Proteins co-purifying with an RNA-binding-deficient KSHV vIRF1 mutant versus strep-GFP in lytic human TREx-BCBL1-RTA cells

The vIRF1 AAA mutant of Kaposi's sarcoma-associated herpesvirus carries alanines in place of three arginines at positions 161 to 163, which abolishes RNA binding by this viral interferon regulatory factor. The strep-tagged mutant or strep-GFP was expressed in KSHV-infected TREx-BCBL1-RTA primary effusion lymphoma cells during doxycycline-induced lytic reactivation, and was purified with its partners on Strep-Tactin beads.

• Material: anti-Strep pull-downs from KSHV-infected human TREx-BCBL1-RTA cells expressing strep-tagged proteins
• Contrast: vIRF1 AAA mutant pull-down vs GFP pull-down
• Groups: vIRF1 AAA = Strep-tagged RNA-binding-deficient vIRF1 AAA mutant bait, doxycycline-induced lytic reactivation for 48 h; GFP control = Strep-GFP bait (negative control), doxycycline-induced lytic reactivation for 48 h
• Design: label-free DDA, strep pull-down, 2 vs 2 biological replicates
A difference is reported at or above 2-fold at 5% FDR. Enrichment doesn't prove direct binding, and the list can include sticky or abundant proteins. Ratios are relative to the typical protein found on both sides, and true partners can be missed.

Of 158 proteins compared, 97 were enriched.

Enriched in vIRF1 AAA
• vIRF-1 (VIRF-1) [F5HF68] from Human herpesvirus 8 type P | 11000x, 2/2 agree
• HSP90AB1 (Heat shock protein HSP 90-beta) [P08238] | 820x, 2/2 agree
• USP7 (Ubiquitin carboxyl-terminal hydrolase 7) [Q93009] | 190x, 2/2 agree
• HSPA1B/HSPA1A (Heat shock 70 kDa protein 1B) [P0DMV9] | 56x, 2/2 agree
• ACTG1 (Actin, cytoplasmic 2) [P63261] | 51x, 2/2 agree
• IRF4 (Interferon regulatory factor 4) [Q15306] | 27x, 2/2 agree
• HSPA9 (Stress-70 protein, mitochondrial) [P38646] | 22x, 2/2 agree
• TUBA1B (Tubulin alpha-1B chain) [P68363] | 21x, 2/2 agree
• HSPA8 (Heat shock cognate 71 kDa protein) [P11142] | 20x, 2/2 agree
• HSPA6 (Heat shock 70 kDa protein 6) [P17066] | 20x, 2/2 agree
• HSPD1 (60 kDa heat shock protein, mitochondrial) [P10809] | 17x, 2/2 agree
• HSPA5 (Endoplasmic reticulum chaperone BiP) [P11021] | 15x, 2/2 agree
• HSPA4 (Heat shock 70 kDa protein 4) [P34932] | 14x, 2/2 agree
• CFL1 (Cofilin-1) [P23528] | 12x, 2/2 agree
• EEF2 (Elongation factor 2) [P13639] | 11x, 2/2 agree
• PKM (Pyruvate kinase PKM) [P14618] | 9.2x, 2/2 agree
• EEF1A1/EEF1A1P5 (Elongation factor 1-alpha 1) [P68104] | 6.3x, 2/2 agree
• CCT5 (T-complex protein 1 subunit epsilon) [P48643] | 6.2x, 2/2 agree
• SLC25A5 (ADP/ATP translocase 2) [P05141] | 5.1x, 2/2 agree
• PRDX1 (Peroxiredoxin-1) [Q06830] | 3x, 2/2 agree

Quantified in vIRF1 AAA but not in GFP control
• DNAJC10 (DnaJ homolog subfamily C member 10) [Q8IXB1] | 2/2 replicates
• HSPH1 (Heat shock protein 105 kDa) [Q92598] | 2/2 replicates
• PANK4 (4'-phosphopantetheine phosphatase) [Q9NVE7] | 2/2 replicates
• BAG2 (BAG family molecular chaperone regulator 2) [O95816] | 2/2 replicates
• CBX3 (Chromobox protein homolog 3) [Q13185] | 2/2 replicates
• TUFM (Elongation factor Tu, mitochondrial) [P49411] | 2/2 replicates
• TUBB8 (Tubulin beta-8 chain) [Q3ZCM7] | 2/2 replicates
• HSP90AA1 (Heat shock protein HSP 90-alpha) [P07900] | 2/2 replicates
• PPP2R1A (Serine/threonine-protein phosphatase 2A 65 kDa regulatory subunit A alpha isoform) [P30153] | 2/2 replicates
• RPS27 (Small ribosomal subunit protein eS27) [P42677] | 2/2 replicates
• TMOD3 (Tropomodulin-3) [Q9NYL9] | 2/2 replicates
• TRIM27 (Zinc finger protein RFP) [P14373] | 2/2 replicates
• PPP2R2A (Serine/threonine-protein phosphatase 2A 55 kDa regulatory subunit B alpha isoform) [P63151] | 2/2 replicates
• PPP2CA/PPP2CB (Serine/threonine-protein phosphatase 2A catalytic subunit alpha isoform) [P67775] | 2/2 replicates
• SLC25A6 (ADP/ATP translocase 3) [P12236] | 2/2 replicates
• PCBP1 (Poly(rC)-binding protein 1) [Q15365] | 2/2 replicates
• HNRNPF (Heterogeneous nuclear ribonucleoprotein F) [P52597] | 2/2 replicates
• HNRNPH1 (Heterogeneous nuclear ribonucleoprotein H) [P31943] | 2/2 replicates
• HSPBP1 (Hsp70-binding protein 1) [Q9NZL4] | 2/2 replicates
• BAG4 (BAG family molecular chaperone regulator 4) [O95429] | 2/2 replicates
• HSP90AB2P (Putative heat shock protein HSP 90-beta 2) [Q58FF8] | 2/2 replicates
• ATP5F1C (ATP synthase F(1) complex subunit gamma, mitochondrial) [P36542] | 2/2 replicates
• BAG3 (BAG family molecular chaperone regulator 3) [O95817] | 2/2 replicates
• DDB1 (DNA damage-binding protein 1) [Q16531] | 2/2 replicates
• POLR2H (DNA-directed RNA polymerases I, II, and III subunit RPABC3) [P52434] | 2/2 replicates
• CCT2 (T-complex protein 1 subunit beta) [P78371] | 2/2 replicates
• AHCY (Adenosylhomocysteinase) [P23526] | 2/2 replicates
• PNPT1 (Polyribonucleotide nucleotidyltransferase 1, mitochondrial) [Q8TCS8] | 2/2 replicates
• PRDX4 (Peroxiredoxin-4) [Q13162] | 2/2 replicates
• RCC2 (Protein RCC2) [Q9P258] | 2/2 replicates
• TUBB2B/TUBB2A (Tubulin beta-2B chain) [Q9BVA1] | 2/2 replicates
• CACYBP (Calcyclin-binding protein) [Q9HB71] | 2/2 replicates
• CCT4 (T-complex protein 1 subunit delta) [P50991] | 2/2 replicates
• HNRNPK (Heterogeneous nuclear ribonucleoprotein K) [P61978] | 2/2 replicates
• TUBA1C (Tubulin alpha-1C chain) [Q9BQE3] | 2/2 replicates
• TUBA1A/TUBA3D/TUBA3C (Tubulin alpha-1A chain) [Q71U36] | 2/2 replicates
• EIF4A1/EIF4A2 (Eukaryotic initiation factor 4A-I) [P60842] | 2/2 replicates
• MAGEA4 (Melanoma-associated antigen 4) [P43358] | 2/2 replicates
• CCT8 (T-complex protein 1 subunit theta) [P50990] | 2/2 replicates
• CCT6A (T-complex protein 1 subunit zeta) [P40227] | 2/2 replicates
• DNAJA1 (DnaJ homolog subfamily A member 1) [P31689] | 2/2 replicates
• PCBP2 (Poly(rC)-binding protein 2) [Q15366] | 2/2 replicates
• GTSF1 (Gametocyte-specific factor 1) [Q8WW33] | 2/2 replicates
• ARF4 (ADP-ribosylation factor 4) [P18085] | 2/2 replicates
• FHL3 (Four and a half LIM domains protein 3) [Q13643] | 2/2 replicates
• NACA (Nascent polypeptide-associated complex subunit alpha) [Q13765] | 2/2 replicates
• INPP5K (Inositol polyphosphate 5-phosphatase K) [Q9BT40] | 2/2 replicates
• NUP155 (Nuclear pore complex protein Nup155) [O75694] | 2/2 replicates
• TUBA4A (Tubulin alpha-4A chain) [P68366] | 2/2 replicates
• MCM7 (DNA replication licensing factor MCM7) [P33993] | 2/2 replicates
• TCP1 (T-complex protein 1 subunit alpha) [P17987] | 2/2 replicates
• PRPS1/PRPS2/PRPS1L1 (Ribose-phosphate pyrophosphokinase 1) [P60891] | 2/2 replicates
• RPS12 (Small ribosomal subunit protein eS12) [P25398] | 2/2 replicates
• STRAP (Serine-threonine kinase receptor-associated protein) [Q9Y3F4] | 2/2 replicates
• PTGES3 (Prostaglandin E synthase 3) [Q15185] | 2/2 replicates
• DPM1 (Dolichol-phosphate mannosyltransferase subunit 1) [O60762] | 2/2 replicates
• ORF68 (Packaging protein UL32 homolog) [F5HF47] from Human herpesvirus 8 type P | 2/2 replicates
• 70 (Thymidylate synthase) [P90463] from Human herpesvirus 8 type P | 2/2 replicates
• PRPF19 (Pre-mRNA-processing factor 19) [Q9UMS4] | 2/2 replicates
• ORF42 (Cytoplasmic envelopment protein 1) [F5HAI6] from Human herpesvirus 8 type P | 2/2 replicates
• DBP (Major DNA-binding protein) [Q2HRD3] from Human herpesvirus 8 type P | 2/2 replicates
• MCM5 (DNA replication licensing factor MCM5) [P33992] | 2/2 replicates
• STIP1 (Stress-induced-phosphoprotein 1) [P31948] | 2/2 replicates
• KHDRBS1 (KH domain-containing, RNA-binding, signal transduction-associated protein 1) [Q07666] | 2/2 replicates
• SLC25A10 (Mitochondrial dicarboxylate carrier) [Q9UBX3] | 2/2 replicates
• CCT7 (T-complex protein 1 subunit eta) [Q99832] | 2/2 replicates
• SLC25A12 (Electrogenic aspartate/glutamate antiporter SLC25A12, mitochondrial) [O75746] | 2/2 replicates
• PTBP1 (Polypyrimidine tract-binding protein 1) [P26599] | 2/2 replicates
• TECR (Very-long-chain enoyl-CoA reductase) [Q9NZ01] | 2/2 replicates
• PPP6C (Serine/threonine-protein phosphatase 6 catalytic subunit) [O00743] | 2/2 replicates
• RAN (GTP-binding nuclear protein Ran) [P62826] | 2/2 replicates
• PRMT1 (Protein arginine N-methyltransferase 1) [Q99873] | 2/2 replicates
• SSR4 (Translocon-associated protein subunit delta) [P51571] | 2/2 replicates
• RPL23 (Large ribosomal subunit protein uL14) [P62829] | 2/2 replicates
• RSL1D1 (Ribosomal L1 domain-containing protein 1) [O76021] | 2/2 replicates
• HPRT1 (Hypoxanthine-guanine phosphoribosyltransferase) [P00492] | 2/2 replicates
• LPXN (Leupaxin) [O60711] | 2/2 replicates

Chaperones dominate the mutant's partners: HSP90, several HSP70 family members, mitochondrial HSPA9 and HSPD1, and CCT chaperonin subunits. USP7 and IRF4 are still captured. Ribosomal proteins are few here, and the strong chaperone binding could partly reflect altered folding of the mutant protein.